Glutathione S-transferase (EGM_19859), Macaca fascicularis

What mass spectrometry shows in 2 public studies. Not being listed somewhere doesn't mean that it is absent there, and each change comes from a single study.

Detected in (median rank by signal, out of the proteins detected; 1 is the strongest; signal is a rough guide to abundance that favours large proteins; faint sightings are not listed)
- cerebral cortex  rank 250 of 5300 (1 study)
- spinal cord  rank 380 of 5200 (1 study)
- liver  rank 2700 of 4300 (1 study)